Proteome of undifferentiated type A spermatogonia from mouse testis (rows 1–316 of 7277)

Undifferentiated type A spermatogonia are the stem and progenitor cells that sustain sperm production in the mouse testis. The cells were isolated from testis as one of nine populations spanning spermatogenesis, from spermatogonia through meiotic spermatocytes to round spermatids. Their proteins were digested, fractionated at high pH and measured by label-free mass spectrometry.

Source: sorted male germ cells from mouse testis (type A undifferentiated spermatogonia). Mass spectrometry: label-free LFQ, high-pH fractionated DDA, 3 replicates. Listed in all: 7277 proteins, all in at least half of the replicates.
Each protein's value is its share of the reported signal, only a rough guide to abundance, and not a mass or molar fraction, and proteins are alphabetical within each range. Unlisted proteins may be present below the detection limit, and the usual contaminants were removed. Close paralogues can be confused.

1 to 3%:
Symbol	Accession	Description
Actg1	P63260	Actin, cytoplasmic 2
H4c1	P62806	Histone H4
Hsp90ab1	P11499	Heat shock protein HSP 90-beta

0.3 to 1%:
Symbol	Accession	Name
Atp5f1a	Q03265	ATP synthase F(1) complex subunit alpha, mitochondrial
Atp5f1b	P56480	ATP synthase F(1) complex catalytic subunit beta, mitochondrial
Cct2	P80314	T-complex protein 1 subunit beta
Cct6a	P80317	T-complex protein 1 subunit zeta
Cct8	P42932	T-complex protein 1 subunit theta
Dync1h1	Q9JHU4	Cytoplasmic dynein 1 heavy chain 1
Eef1a1	P10126	Elongation factor 1-alpha 1
Eef2	P58252	Elongation factor 2
Eif4a1	P60843	Eukaryotic initiation factor 4A-I
Eno1	P17182	Alpha-enolase
Gapdh	P16858	Glyceraldehyde-3-phosphate dehydrogenase
H1-2	P15864	Histone H1.2
H2bc7/H2bc12/Hist1h2bp/…	P10853	Histone H2B type 1-F/J/L
Hist1h2af/H2ac12/H2ac25/…	Q8CGP5	Histone H2A type 1-F
Hnrnpa2b1	O88569	Heterogeneous nuclear ribonucleoproteins A2/B1
Hsp90aa1	P07901	Heat shock protein HSP 90-alpha
Hsp90b1	P08113	Endoplasmin
Hspa5	P20029	Endoplasmic reticulum chaperone BiP
Hspa8	P63017	Heat shock cognate 71 kDa protein
Hspd1	P63038	60 kDa heat shock protein, mitochondrial
Mdh2	P08249	Malate dehydrogenase, mitochondrial
Ncl	P09405	Nucleolin
Nme1	P15532	Nucleoside diphosphate kinase A
Npm1	Q61937	Nucleophosmin
P4hb	P09103	Protein disulfide-isomerase
Pdia3	P27773	Protein disulfide-isomerase A3
Pkm	P52480	Pyruvate kinase PKM
Ppia	P17742	Peptidyl-prolyl cis-trans isomerase A
Prdx1	P35700	Peroxiredoxin-1
Sod1	P08228	Superoxide dismutase [Cu-Zn]
Tuba3a	P05214	Tubulin alpha-3 chain
Tubb4b	P68372	Tubulin beta-4B chain
Vcp	Q01853	Transitional endoplasmic reticulum ATPase
Ywhaz	P63101	14-3-3 protein zeta/delta

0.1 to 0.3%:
Gene	Accession	Name
Acly	Q91V92	ATP-citrate synthase
Aco2	Q99KI0	Aconitate hydratase, mitochondrial
Actc1	P68033	Actin, alpha cardiac muscle 1
Afg2a	Q3UMC0	ATPase family gene 2 protein homolog A
Ahcy	P50247	Adenosylhomocysteinase
Akr1b1	P45376	Aldo-keto reductase family 1 member B1
Aldoa	P05064	Fructose-bisphosphate aldolase A
Atic	Q9CWJ9	Bifunctional purine biosynthesis protein ATIC
Cacybp	Q9CXW3	Calcyclin-binding protein
Cad	B2RQC6	Multifunctional protein CAD
Calm3/Calm2/Calm1	P0DP28	Calmodulin-3
Cand1	Q6ZQ38	Cullin-associated NEDD8-dissociated protein 1
Cct3	P80318	T-complex protein 1 subunit gamma
Cct4	P80315	T-complex protein 1 subunit delta
Cct5	P80316	T-complex protein 1 subunit epsilon
Cct7	P80313	T-complex protein 1 subunit eta
Cfl1	P18760	Cofilin-1
Cltc	Q68FD5	Clathrin heavy chain 1
Cs	Q9CZU6	Citrate synthase, mitochondrial
Cse1l	Q9ERK4	Exportin-2
Dars1	Q922B2	Aspartate--tRNA ligase, cytoplasmic
Ddb1	Q3U1J4	DNA damage-binding protein 1
Ddx1	Q91VR5	ATP-dependent RNA helicase DDX1
Ddx21	Q9JIK5	Nucleolar RNA helicase 2
Ddx39b	Q9Z1N5	Spliceosome RNA helicase Ddx39b
Ddx5	Q61656	Probable ATP-dependent RNA helicase DDX5
Dhx9	O70133	ATP-dependent RNA helicase A
Eef1b	O70251	Elongation factor 1-beta
Eef1d	P57776	Elongation factor 1-delta
Eef1g	Q9D8N0	Elongation factor 1-gamma
Eftud2	O08810	116 kDa U5 small nuclear ribonucleoprotein component
Eif3a	P23116	Eukaryotic translation initiation factor 3 subunit A
Eif4a3	Q91VC3	Eukaryotic initiation factor 4A-III
Eprs1	Q8CGC7	Bifunctional glutamate/proline--tRNA ligase
Fasn	P19096	Fatty acid synthase
Fkbp4	P30416	Peptidyl-prolyl cis-trans isomerase FKBP4
Flna	Q8BTM8	Filamin-A
Fubp1	Q91WJ8	Far upstream element-binding protein 1
Fus	P56959	RNA-binding protein FUS
Gars1	Q9CZD3	Glycine--tRNA ligase
Gpi	P06745	Glucose-6-phosphate isomerase
Gstm2	P15626	Glutathione S-transferase Mu 2
H1-1	P43275	Histone H1.1
H3-3a/H3-5	P84244	Histone H3.3
Hadha	Q8BMS1	Trifunctional enzyme subunit alpha, mitochondrial
Hadhb	Q99JY0	Trifunctional enzyme subunit beta, mitochondrial
Hmgb1	P63158	High mobility group protein B1
Hmgb2	P30681	High mobility group protein B2
Hnrnpa1	P49312	Heterogeneous nuclear ribonucleoprotein A1
Hnrnpa3	Q8BG05	Heterogeneous nuclear ribonucleoprotein A3
Hnrnpab	Q99020	Heterogeneous nuclear ribonucleoprotein A/B
Hnrnpc	Q9Z204	Heterogeneous nuclear ribonucleoproteins C1/C2
Hnrnpd	Q60668	Heterogeneous nuclear ribonucleoprotein D0
Hnrnpf	Q9Z2X1	Heterogeneous nuclear ribonucleoprotein F
Hnrnph1	O35737	Heterogeneous nuclear ribonucleoprotein H
Hnrnpk	P61979	Heterogeneous nuclear ribonucleoprotein K
Hnrnpl	Q8R081	Heterogeneous nuclear ribonucleoprotein L
Hnrnpm	Q9D0E1	Heterogeneous nuclear ribonucleoprotein M
Hnrnpu	Q8VEK3	Heterogeneous nuclear ribonucleoprotein U
Hspa2	P17156	Heat shock-related 70 kDa protein 2
Hspa4	Q61316	Heat shock 70 kDa protein 4
Hspa9	P38647	Stress-70 protein, mitochondrial
Hspe1	Q64433	10 kDa heat shock protein, mitochondrial
Hyou1	Q9JKR6	Hypoxia up-regulated protein 1
Impdh2	P24547	Inosine-5'-monophosphate dehydrogenase 2
Kpnb1	P70168	Importin subunit beta-1
Lig1	P37913	DNA ligase 1
Lmnb1	P14733	Lamin-B1
Lrpprc	Q6PB66	Leucine-rich PPR motif-containing protein, mitochondrial
Mageb4	A2A9R3	Melanoma-associated antigen B4
Map4	P27546	Microtubule-associated protein 4
Matr3	Q8K310	Matrin-3
Mcm2	P97310	DNA replication licensing factor MCM2
Mcm3	P25206	DNA replication licensing factor MCM3
Mcm4	P49717	DNA replication licensing factor MCM4
Mcm5	P49718	DNA replication licensing factor MCM5
Mcm6	P97311	DNA replication licensing factor MCM6
Mcm7	Q61881	DNA replication licensing factor MCM7
Msh2	P43247	DNA mismatch repair protein Msh2
Mybbp1a	Q7TPV4	Myb-binding protein 1A
Myh9	Q8VDD5	Myosin-9
Nap1l1	P28656	Nucleosome assembly protein 1-like 1
Nasp	Q99MD9	Nuclear autoantigenic sperm protein
Nudc	O35685	Nuclear migration protein nudC
Numa1	E9Q7G0	Nuclear mitotic apparatus protein 1
Pabpc1	P29341	Polyadenylate-binding protein 1
Park7	Q99LX0	Parkinson disease protein 7 homolog
Parp1	P11103	Poly [ADP-ribose] polymerase 1
Pdia4	P08003	Protein disulfide-isomerase A4
Pebp1	P70296	Phosphatidylethanolamine-binding protein 1
Pfn1	P62962	Profilin-1
Pgam1	Q9DBJ1	Phosphoglycerate mutase 1
Phgdh	Q61753	D-3-phosphoglycerate dehydrogenase
Ppa1	Q9D819	Inorganic pyrophosphatase
Ppib	P24369	Peptidyl-prolyl cis-trans isomerase B
Prpf19	Q99KP6	Pre-mRNA-processing factor 19
Prpf8	Q99PV0	Pre-mRNA-processing-splicing factor 8
Psmc2	P46471	26S proteasome regulatory subunit 7
Psmd2	Q8VDM4	26S proteasome non-ATPase regulatory subunit 2
Rack1	P68040	Small ribosomal subunit protein RACK1
Ran	P62827	GTP-binding nuclear protein Ran
Rpl10a	P53026	Large ribosomal subunit protein uL1
Rpl13	P47963	Large ribosomal subunit protein eL13
Rpl23a	P62751	Large ribosomal subunit protein uL23
Rpl3	P27659	Large ribosomal subunit protein uL3
Rpl4	Q9D8E6	Large ribosomal subunit protein uL4
Rpl5	P47962	Large ribosomal subunit protein uL18
Rpl7	P14148	Large ribosomal subunit protein uL30
Rpl7a	P12970	Large ribosomal subunit protein eL8
Rpl8	P62918	Large ribosomal subunit protein uL2
Rplp0	P14869	Large ribosomal subunit protein uL10
Rplp2	P99027	Large ribosomal subunit protein P2
Rpn1	Q91YQ5	Dolichyl-diphosphooligosaccharide--protein glycosyltransferase subunit 1
Rps12	P63323	Small ribosomal subunit protein eS12
Rps19	Q9CZX8	Small ribosomal subunit protein eS19
Rps2	P25444	Small ribosomal subunit protein uS5
Rps27a	P62983	Ubiquitin-ribosomal protein eS31 fusion protein
Rps3	P62908	Small ribosomal subunit protein uS3
Rps3a	P97351	Small ribosomal subunit protein eS1
Rps4x	P62702	Small ribosomal subunit protein eS4
Rpsa	P14206	Small ribosomal subunit protein uS2
Serbp1	Q9CY58	SERPINE1 mRNA-binding protein 1
Sf3b1	Q99NB9	Splicing factor 3B subunit 1
Sfpq	Q8VIJ6	Splicing factor, proline- and glutamine-rich
Shmt2	Q9CZN7	Serine hydroxymethyltransferase, mitochondrial
Slc25a31	Q3V132	ADP/ATP translocase 4
Smchd1	Q6P5D8	Structural maintenance of chromosomes flexible hinge domain-containing protein 1
Snrnp200	Q6P4T2	U5 small nuclear ribonucleoprotein 200 kDa helicase
Sptan1	P16546	Spectrin alpha chain, non-erythrocytic 1
Sptbn1	Q62261	Spectrin beta chain, non-erythrocytic 1
Ssb	P32067	Lupus La protein homolog
Stip1	Q60864	Stress-induced-phosphoprotein 1
Syncrip	Q7TMK9	Heterogeneous nuclear ribonucleoprotein Q
Taldo1	Q93092	Transaldolase
Tcp1	P11983	T-complex protein 1 subunit alpha
Thop1	Q8C1A5	Thimet oligopeptidase
Tkt	P40142	Transketolase
Top2a	Q01320	DNA topoisomerase 2-alpha
Tpr	F6ZDS4	Nucleoprotein TPR
Trim28	Q62318	Transcription intermediary factor 1-beta
Tuba1a	P68369	Tubulin alpha-1A chain
Tubb5	P99024	Tubulin beta-5 chain
Tufm	Q8BFR5	Elongation factor Tu, mitochondrial
Uba1	Q02053	Ubiquitin-like modifier-activating enzyme 1
Uba1y	P31254	Ubiquitin-like modifier-activating enzyme 1 Y
Uchl1	Q9R0P9	Ubiquitin carboxyl-terminal hydrolase isozyme L1
Vars1	Q9Z1Q9	Valine--tRNA ligase
Ywhae	P62259	14-3-3 protein epsilon

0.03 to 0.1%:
Symbol	Accession	Protein
Aars1	Q8BGQ7	Alanine--tRNA ligase, cytoplasmic
Acaa2	Q8BWT1	3-ketoacyl-CoA thiolase, mitochondrial
Actn4	P57780	Alpha-actinin-4
Alyref	O08583	THO complex subunit 4
Anxa2	P07356	Annexin A2
Anxa6	P14824	Annexin A6
Calr	P14211	Calreticulin
Cap1	P40124	Adenylyl cyclase-associated protein 1
Chd4	Q6PDQ2	Chromodomain-helicase-DNA-binding protein 4
Ckap5	A2AGT5	Cytoskeleton-associated protein 5
Copa	Q8CIE6	Coatomer subunit alpha
Cox4i1	P19783	Cytochrome c oxidase subunit 4 isoform 1, mitochondrial
Cox5a	P12787	Cytochrome c oxidase subunit 5A, mitochondrial
Ctps1	P70698	CTP synthase 1
D1Pas1	P16381	Putative ATP-dependent RNA helicase Pl10
Ddx4	Q61496	ATP-dependent RNA helicase DDX4
Dnaja2	Q9QYJ0	DnaJ homolog subfamily A member 2
Dnmt1	P13864	DNA (cytosine-5)-methyltransferase 1
Dpp3	Q99KK7	Dipeptidyl peptidase 3
Dstn	Q9R0P5	Destrin
Ecpas	Q6PDI5	Proteasome adapter and scaffold protein ECM29
Eif3b	Q8JZQ9	Eukaryotic translation initiation factor 3 subunit B
Eif5a	P63242	Eukaryotic translation initiation factor 5A-1
Fh	P97807	Fumarate hydratase, mitochondrial
Fkbp3	Q62446	Peptidyl-prolyl cis-trans isomerase FKBP3
Gdi2	Q61598	Rab GDP dissociation inhibitor beta
Gmps	Q3THK7	GMP synthase [glutamine-hydrolyzing]
Got2	P05202	Aspartate aminotransferase, mitochondrial
Hells	Q60848	Lymphocyte-specific helicase
Huwe1	Q7TMY8	E3 ubiquitin-protein ligase HUWE1
Iars1	Q8BU30	Isoleucine--tRNA ligase, cytoplasmic
Igf2bp1	O88477	Insulin-like growth factor 2 mRNA-binding protein 1
Ilf2	Q9CXY6	Interleukin enhancer-binding factor 2
Ilf3	Q9Z1X4	Interleukin enhancer-binding factor 3
Immt	Q8CAQ8	MICOS complex subunit Mic60
Isyna1	Q9JHU9	Inositol-3-phosphate synthase 1
Khdrbs1	Q60749	KH domain-containing, RNA-binding, signal transduction-associated protein 1
Lgals1	P16045	Galectin-1
Lonp1	Q8CGK3	Lon protease homolog, mitochondrial
Mapk1	P63085	Mitogen-activated protein kinase 1
Mars1	Q68FL6	Methionine--tRNA ligase, cytoplasmic
Mdh1	P14152	Malate dehydrogenase, cytoplasmic
Msh6	P54276	DNA mismatch repair protein Msh6
Mtco2	P00405	Cytochrome c oxidase subunit 2
Nme2	Q01768	Nucleoside diphosphate kinase B
Noc3l	Q8VI84	Nucleolar complex protein 3 homolog
Nup93	Q8BJ71	Nuclear pore complex protein Nup93
Nutf2	P61971	Nuclear transport factor 2
Pa2g4	P50580	Proliferation-associated protein 2G4
Pcna	P17918	Proliferating cell nuclear antigen
Pgam2	O70250	Phosphoglycerate mutase 2
Pgd	Q9DCD0	6-phosphogluconate dehydrogenase, decarboxylating
Pgm1	Q9D0F9	Phosphoglucomutase-1
Phb1	P67778	Prohibitin 1
Phb2	O35129	Prohibitin-2
Plaa	P27612	Phospholipase A-2-activating protein
Ppid	Q9CR16	Peptidyl-prolyl cis-trans isomerase D
Ppp2r1a	Q76MZ3	Serine/threonine-protein phosphatase 2A 65 kDa regulatory subunit A alpha isoform
Prdx4	O08807	Peroxiredoxin-4
Prep	Q9QUR6	Prolyl endopeptidase
Prmt1	Q9JIF0	Protein arginine N-methyltransferase 1
Psip1	Q99JF8	PC4 and SFRS1-interacting protein
Psma1	Q9R1P4	Proteasome subunit alpha type-1
Psma3	O70435	Proteasome subunit alpha type-3
Psma5	Q9Z2U1	Proteasome subunit alpha type-5
Psma7	Q9Z2U0	Proteasome subunit alpha type-7
Psmb1	O09061	Proteasome subunit beta type-1
Psmc1	P62192	26S proteasome regulatory subunit 4
Psmc3	O88685	26S proteasome regulatory subunit 6A
Psmc4	P54775	26S proteasome regulatory subunit 6B
Psmc5	P62196	26S proteasome regulatory subunit 8
Psmc6	P62334	26S proteasome regulatory subunit 10B
Psmd11	Q8BG32	26S proteasome non-ATPase regulatory subunit 11
Psmd13	Q9WVJ2	26S proteasome non-ATPase regulatory subunit 13
Pspc1	Q8R326	Paraspeckle component 1
Rab11b	P46638	Ras-related protein Rab-11B
Ranbp2	Q9ERU9	E3 SUMO-protein ligase RanBP2
Rars1	Q9D0I9	Arginine--tRNA ligase, cytoplasmic
Rbbp4	Q60972	Histone-binding protein RBBP4
Rcc2	Q8BK67	Protein RCC2
Rpl10	Q6ZWV3	Large ribosomal subunit protein uL16
Rpl11	Q9CXW4	Large ribosomal subunit protein uL5
Rpl12	P35979	Large ribosomal subunit protein uL11
Rpl14	Q9CR57	Large ribosomal subunit protein eL14
Rpl18	P35980	Large ribosomal subunit protein eL18
Rpl21	O09167	Large ribosomal subunit protein eL21
Rpl23	P62830	Large ribosomal subunit protein uL14
Rpl26	P61255	Large ribosomal subunit protein uL24
Rpl27	P61358	Large ribosomal subunit protein eL27
Rpl31	P62900	Large ribosomal subunit protein eL31
Rpl6	P47911	Large ribosomal subunit protein eL6
Rps10	P63325	Small ribosomal subunit protein eS10
Rps13	P62301	Small ribosomal subunit protein uS15
Rps15a	P62245	Small ribosomal subunit protein uS8
Rps18	P62270	Small ribosomal subunit protein uS13
Rps24	P62849	Small ribosomal subunit protein eS24
Rps25	P62852	Small ribosomal subunit protein eS25
Rps26	P62855	Small ribosomal subunit protein eS26
Rps7	P62082	Small ribosomal subunit protein eS7
Rps8	P62242	Small ribosomal subunit protein eS8
Rps9	Q6ZWN5	Small ribosomal subunit protein uS4
Rrm1	P07742	Ribonucleoside-diphosphate reductase large subunit
Rtcb	Q99LF4	RNA-splicing ligase RtcB homolog
Sae1	Q9R1T2	SUMO-activating enzyme subunit 1
Sdha	Q8K2B3	Succinate dehydrogenase [ubiquinone] flavoprotein subunit, mitochondrial
Serpinh1	P19324	Serpin H1
Sf3a1	Q8K4Z5	Splicing factor 3A subunit 1
Sf3b3	Q921M3	Splicing factor 3B subunit 3
Sfn	O70456	14-3-3 protein sigma
Shmt1	P50431	Serine hydroxymethyltransferase, cytosolic
Slc25a3	Q8VEM8	Solute carrier family 25 member 3
Smarca5	Q91ZW3	SWI/SNF-related matrix-associated actin-dependent regulator of chromatin subfamily A member 5
Smc3	Q9CW03	Structural maintenance of chromosomes protein 3
Snd1	Q78PY7	Staphylococcal nuclease domain-containing protein 1
Snrpd2	P62317	Small nuclear ribonucleoprotein Sm D2
Srsf2	Q62093	Serine/arginine-rich splicing factor 2
Srsf6	Q3TWW8	Serine/arginine-rich splicing factor 6
Srsf7	Q8BL97	Serine/arginine-rich splicing factor 7
Ssrp1	Q08943	FACT complex subunit SSRP1
Supt16h	Q920B9	FACT complex subunit SPT16
Supt5h	O55201	Transcription elongation factor SPT5
Tagln2	Q9WVA4	Transgelin-2
Tln1	P26039	Talin-1
Tpp2	Q64514	Tripeptidyl-peptidase 2
Trip12	G5E870	E3 ubiquitin-protein ligase TRIP12
Trmt112	Q9DCG9	Multifunctional methyltransferase subunit TRM112-like protein
Ube2n	P61089	Ubiquitin-conjugating enzyme E2 N
Usp5	P56399	Ubiquitin carboxyl-terminal hydrolase 5
Vcl	Q64727	Vinculin
Wdr1	O88342	WD repeat-containing protein 1
Xpo1	Q6P5F9	Exportin-1

The most abundant proteins are general ones: chaperones such as HSP90 and HSC70, cytoplasmic actin and tubulins, translation elongation factors, core histones and subunits of the CCT chaperonin. This profile fits actively growing, proliferating cells.